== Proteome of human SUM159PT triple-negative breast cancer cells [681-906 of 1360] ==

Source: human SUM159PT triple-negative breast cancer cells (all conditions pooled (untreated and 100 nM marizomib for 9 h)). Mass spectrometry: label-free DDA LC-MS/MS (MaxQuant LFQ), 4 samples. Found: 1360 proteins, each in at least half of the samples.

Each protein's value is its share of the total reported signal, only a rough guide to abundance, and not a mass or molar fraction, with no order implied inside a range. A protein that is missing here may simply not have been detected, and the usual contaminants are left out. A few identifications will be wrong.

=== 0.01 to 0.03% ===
Symbol	Protein
AATF	Protein AATF
ACADM	Medium-chain specific acyl-CoA dehydrogenase, mitochondrial
ADAR	Double-stranded RNA-specific adenosine deaminase
AGPS	Alkyldihydroxyacetonephosphate synthase, peroxisomal
AIMP1	Aminoacyl tRNA synthase complex-interacting multifunctional protein 1
AK3	GTP:AMP phosphotransferase AK3, mitochondrial
ANXA7	Annexin A7
ANXA8/ANXA8L1	Annexin A8
ATAD3B	ATPase family AAA domain-containing protein 3B
ATL3	Atlastin-3
ATP2B1	Plasma membrane calcium-transporting ATPase 1
ATP5PB	ATP synthase peripheral stalk subunit b, mitochondrial
ATP6V1E1	V-type proton ATPase subunit E 1
ATP6V1G1/ATP6V1G2	V-type proton ATPase subunit G 1
BAX	Apoptosis regulator BAX
BMS1	Ribosome biogenesis protein BMS1 homolog
BZW2	eIF5-mimic protein 1
CAVIN3	Caveolae-associated protein 3
CCAR2	Cell cycle and apoptosis regulator protein 2
CCDC47	PAT complex subunit CCDC47
CDK1	Cyclin-dependent kinase 1
CDV3	Protein CDV3 homolog
CETN2	Centrin-2
CHCHD3	MICOS complex subunit MIC19
CHD4	Chromodomain-helicase-DNA-binding protein 4
CHMP5	Charged multivesicular body protein 5
CLIC4	Chloride intracellular channel protein 4
CMPK1	UMP-CMP kinase
COPE	Coatomer subunit epsilon
CRKL	Crk-like protein
CYB5B	Cytochrome b5 type B
DBNL	Drebrin-like protein
DDT/DDTL	D-dopachrome decarboxylase
DDX1	ATP-dependent RNA helicase DDX1
DDX27	Probable ATP-dependent RNA helicase DDX27
DDX42	ATP-dependent RNA helicase DDX42
DECR1	2,4-dienoyl-CoA reductase [(3E)-enoyl-CoA-producing], mitochondrial
DNTTIP2	Deoxynucleotidyltransferase terminal-interacting protein 2
DYNLL1	Dynein light chain 1, cytoplasmic
EIF3C/EIF3CL	Eukaryotic translation initiation factor 3 subunit C
EIF3F	Eukaryotic translation initiation factor 3 subunit F
EIF5	Eukaryotic translation initiation factor 5
EIF5B	Eukaryotic translation initiation factor 5B
ETHE1	Persulfide dioxygenase ETHE1, mitochondrial
FEN1	Flap endonuclease 1
FKBP2	Peptidyl-prolyl cis-trans isomerase FKBP2
FTH1	Ferritin heavy chain
G3BP2	Ras GTPase-activating protein-binding protein 2
GFM1	Elongation factor G, mitochondrial
GNAI2	Guanine nucleotide-binding protein G(i) subunit alpha-2
GNL3	Guanine nucleotide-binding protein-like 3
GPC1	Glypican-1
GRPEL1	GrpE protein homolog 1, mitochondrial
GTF2F1	General transcription factor IIF subunit 1
GTF2I	General transcription factor II-I
HLA-B	HLA class I histocompatibility antigen, B alpha chain
HMOX2	Heme oxygenase 2
HSPA6	Heat shock 70 kDa protein 6
IARS2	Isoleucine--tRNA ligase, mitochondrial
IDH3B	Isocitrate dehydrogenase [NAD] subunit beta, mitochondrial
IER3	Radiation-inducible immediate-early gene IEX-1
ITGA5	Integrin alpha-5
ITGAV	Integrin alpha-V
KARS1	Lysine--tRNA ligase
KGD4	Alpha-ketoglutarate dehydrogenase component 4
KYNU	Kynureninase
LAMB1	Laminin subunit beta-1
LAMTOR1	Ragulator complex protein LAMTOR1
LAP3	Cytosol aminopeptidase
LRPAP1	Alpha-2-macroglobulin receptor-associated protein
LUC7L2	Putative RNA-binding protein Luc7-like 2
LUZP1	Leucine zipper protein 1
MCCC2	Methylcrotonoyl-CoA carboxylase beta chain, mitochondrial
MCM2	DNA replication licensing factor MCM2
MCM3	DNA replication licensing factor MCM3
MKI67	Proliferation marker protein Ki-67
MOGS	Mannosyl-oligosaccharide glucosidase
MRFAP1	MORF4 family-associated protein 1
MRPL40	Large ribosomal subunit protein mL40
MTHFD1	C-1-tetrahydrofolate synthase, cytoplasmic
MTREX	Exosome RNA helicase MTR4
NCLN	BOS complex subunit NCLN
NDUFA5	NADH dehydrogenase [ubiquinone] 1 alpha subcomplex subunit 5
NDUFB10	NADH dehydrogenase [ubiquinone] 1 beta subcomplex subunit 10
NDUFS3	NADH dehydrogenase [ubiquinone] iron-sulfur protein 3, mitochondrial
NSDHL	Sterol-4-alpha-carboxylate 3-dehydrogenase, decarboxylating
NUP155	Nuclear pore complex protein Nup155
NUP35	Nucleoporin NUP35
NUP93	Nuclear pore complex protein Nup93
PCBP2/PCBP3	Poly(rC)-binding protein 2
PDCD6IP	Programmed cell death 6-interacting protein
PDLIM5	PDZ and LIM domain protein 5
PFDN4	Prefoldin subunit 4
PLOD1	Procollagen-lysine,2-oxoglutarate 5-dioxygenase 1
PLRG1	Pleiotropic regulator 1
POLDIP3	Polymerase delta-interacting protein 3
PPP1CB	Serine/threonine-protein phosphatase PP1-beta catalytic subunit
PSIP1	PC4 and SFRS1-interacting protein
PSMC1	26S proteasome regulatory subunit 4
PSMD1	26S proteasome non-ATPase regulatory subunit 1
PSMD12	26S proteasome non-ATPase regulatory subunit 12
PTGES3	Prostaglandin E synthase 3
PTPN1	Tyrosine-protein phosphatase non-receptor type 1
RAP1B/RAP1BL/RAP1A	Ras-related protein Rap-1b
RBM4	RNA-binding protein 4
RHOA	Transforming protein RhoA
RPL15	Large ribosomal subunit protein eL15
RPL28	Large ribosomal subunit protein eL28
RPS15	Small ribosomal subunit protein uS19
RPS25	Small ribosomal subunit protein eS25
S100A13	Protein S100-A13
SAFB	Scaffold attachment factor B1
SART1	U4/U6.U5 tri-snRNP-associated protein 1
SEC11A	Signal peptidase complex catalytic subunit SEC11A
SF3A3	Splicing factor 3A subunit 3
SF3B3	Splicing factor 3B subunit 3
SFXN3	Sideroflexin-3
SKP1	S-phase kinase-associated protein 1
SLC25A13	Electrogenic aspartate/glutamate antiporter SLC25A13, mitochondrial
SMARCA4	SWI/SNF-related matrix-associated actin-dependent regulator of chromatin subfamily A member 4
SNCA	Alpha-synuclein
SNRPB	Small nuclear ribonucleoprotein-associated proteins B and B'
SNRPE	Small nuclear ribonucleoprotein E
SNW1	SNW domain-containing protein 1
SPCS2	Signal peptidase complex subunit 2
SRP9	Signal recognition particle 9 kDa protein
SRPRB	Signal recognition particle receptor subunit beta
STRAP	Serine-threonine kinase receptor-associated protein
TARS1	Threonine--tRNA ligase 1, cytoplasmic
TIMM50	Mitochondrial import inner membrane translocase subunit TIM50
TMED9	Transmembrane emp24 domain-containing protein 9
TNC	Tenascin
TNKS1BP1	182 kDa tankyrase-1-binding protein
TOMM40	Mitochondrial import receptor subunit TOM40 homolog
TOR1AIP1	Torsin-1A-interacting protein 1
TP53BP1	TP53-binding protein 1
TRMT112	Multifunctional methyltransferase subunit TRM112-like protein
TUBB6	Tubulin beta-6 chain
TXLNA	Alpha-taxilin
WARS1	Tryptophan--tRNA ligase, cytoplasmic
XRN2	5'-3' exoribonuclease 2
YARS1	Tyrosine--tRNA ligase, cytoplasmic
ZFR	Zinc finger RNA-binding protein
ZNF207	BUB3-interacting and GLEBS motif-containing protein ZNF207
ZNF326	DBIRD complex subunit ZNF326

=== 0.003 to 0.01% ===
Gene	Protein
ACAA1	3-ketoacyl-CoA thiolase, peroxisomal
API5	Apoptosis inhibitor 5
ARPC4	Actin-related protein 2/3 complex subunit 4
ATXN2L	Ataxin-2-like protein
BAG2	BAG family molecular chaperone regulator 2
BAG6	Large proline-rich protein BAG6
BAZ1B	Tyrosine-protein kinase BAZ1B
BUB3	Mitotic checkpoint protein BUB3
CD276	CD276 antigen
CDH13	Cadherin-13
CHLSN	Protein cholesin
CHTOP	Chromatin target of PRMT1 protein
CKAP5	Cytoskeleton-associated protein 5
CLIP1	CAP-Gly domain-containing linker protein 1
COPB1	Coatomer subunit beta
COPG1	Coatomer subunit gamma-1
CORO1B	Coronin-1B
COX5A	Cytochrome c oxidase subunit 5A, mitochondrial
CTNND1	Catenin delta-1
DDB1	DNA damage-binding protein 1
DNAJC8	DnaJ homolog subfamily C member 8
EHD4	EH domain-containing protein 4
EIF4A3	Eukaryotic initiation factor 4A-III
ERP44	Endoplasmic reticulum resident protein 44
FIP1L1	Pre-mRNA 3'-end-processing factor FIP1
GATAD2A	Transcriptional repressor p66-alpha
GET3	ATPase GET3
GNG12	Guanine nucleotide-binding protein G(I)/G(S)/G(O) subunit gamma-12
GRSF1	G-rich sequence factor 1
HEBP1	Heme-binding protein 1
KIF5B	Kinesin-1 heavy chain
M6PR	Cation-dependent mannose-6-phosphate receptor
MAGOHB/MAGOH	Protein mago nashi homolog 2
MAK16	Protein MAK16 homolog
MDC1	Mediator of DNA damage checkpoint protein 1
MRPL50	Large ribosomal subunit protein mL50
MRPS18B	Small ribosomal subunit protein mS40
MRTO4	mRNA turnover protein 4 homolog
MTA2	Metastasis-associated protein MTA2
MYL9	Myosin regulatory light polypeptide 9
MYO1B	Unconventional myosin-Ib
NAPA	Alpha-soluble NSF attachment protein
NSUN2	RNA cytosine C(5)-methyltransferase NSUN2
NUDT5	ADP-sugar pyrophosphatase
PAICS	Bifunctional phosphoribosylaminoimidazole carboxylase/phosphoribosylaminoimidazole succinocarboxamide synthetase
PDCD11	Protein RRP5 homolog
PDHA1	Pyruvate dehydrogenase E1 component subunit alpha, somatic form, mitochondrial
PICALM	Phosphatidylinositol-binding clathrin assembly protein
PITRM1	Presequence protease, mitochondrial
PPP1R14B	Protein phosphatase 1 regulatory subunit 14B
PRPF19	Pre-mRNA-processing factor 19
PRPF40A	Pre-mRNA-processing factor 40 homolog A
PSMA3	Proteasome subunit alpha type-3
PSMD13	26S proteasome non-ATPase regulatory subunit 13
PSME2	Proteasome activator complex subunit 2
RAB6A/RAB6B	Ras-related protein Rab-6A
RAI14	Ankycorbin
RARS1	Arginine--tRNA ligase, cytoplasmic
RBM25	RNA-binding protein 25
RPL18A	Large ribosomal subunit protein eL20
RRP12	RRP12-like protein
RRP1B	Ribosomal RNA processing protein 1 homolog B
SARNP	SAP domain-containing ribonucleoprotein
SDHB	Succinate dehydrogenase [ubiquinone] iron-sulfur subunit, mitochondrial
SFN	14-3-3 protein sigma
SMARCA5	SWI/SNF-related matrix-associated actin-dependent regulator of chromatin subfamily A member 5
SMARCC2	SWI/SNF complex subunit SMARCC2
SMARCE1	SWI/SNF-related matrix-associated actin-dependent regulator of chromatin subfamily E member 1
SMC3	Structural maintenance of chromosomes protein 3
SMN1	Survival motor neuron protein
SNRPA	U1 small nuclear ribonucleoprotein A
STX12	Syntaxin-12
STX7	Syntaxin-7
TMX3	Protein disulfide-isomerase TMX3
TNPO1	Transportin-1
TSFM	Elongation factor Ts, mitochondrial
UFD1	Ubiquitin recognition factor in ER-associated degradation protein 1
UGGT1	UDP-glucose:glycoprotein glucosyltransferase 1
UTP14A	U3 small nucleolar RNA-associated protein 14 homolog A
ZC3H15	Zinc finger CCCH domain-containing protein 15
ZYX	Zyxin